## Mus musculus Art1 GPI-linked NAD(P)(+)--arginine ADP-ribosyltransferase 1

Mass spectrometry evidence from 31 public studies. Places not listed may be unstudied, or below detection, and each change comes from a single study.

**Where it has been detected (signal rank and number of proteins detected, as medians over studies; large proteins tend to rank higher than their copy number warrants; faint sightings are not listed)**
gastrocnemius muscle  rank 1600 of 4100 (3 studies, 1200 to 2900)
skeletal muscle  rank 1800 of 4200 (6 studies, 1100 to 2900)
heart left ventricle  rank 2000 of 5100 (1 study)
rectus femoris muscle  rank 1600 of 2700 (1 study)
right ventricle  rank 2300 of 4900 (3 studies, 2100 to 2600)
left atrium  rank 2500 of 5300 (2 studies, 2400 to 2500)
quadriceps muscle  rank 2300 of 4200 (2 studies, 1500 to 3100)
right atrium  rank 2700 of 5500 (2 studies, 2600 to 2800)
heart  rank 2600 of 4800 (12 studies, middle half 2300 to 2900)
soleus muscle  rank 2700 of 5000 (3 studies, 2300 to 2700)
left ventricle  rank 2700 of 4900 (4 studies, 2400 to 2900)
cardiomyocytes  rank 3000 of 5800 (2 studies, 2500 to 3500)
diaphragm  rank 3600 of 6100 (1 study)

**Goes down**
heterozygous Chchd10 mutant knock-in vs wild type — heart tissue of mice — 1.4x (n=4)
Barth syndrome model vs wild type, both given solvent — heart tissue of mice — 4.2x (n=3)
Rbm20 P635L knock-in vs wild type — NP-40 soluble fraction of left ventricles of 14-17 week old mice — 1.3x (n=6)
Rbm20 R636Q knock-in vs wild type — NP-40 soluble fraction of left ventricles of 14-17 week old mice — 1.4x (n=6)